== Transferrin-like domain-containing protein (5575085) in Aedes aegypti [Q16PI3] ==

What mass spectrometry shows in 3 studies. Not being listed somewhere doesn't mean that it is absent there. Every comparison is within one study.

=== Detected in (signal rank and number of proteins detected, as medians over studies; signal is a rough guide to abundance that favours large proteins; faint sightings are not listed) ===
  midgut | no. 34 of 2900 (1 study)
  larva | no. 210 of 860 (1 study)
  testis (Aedes aegypti with Wolbachia pipientis) | no. 1600 of 2400 (1 study)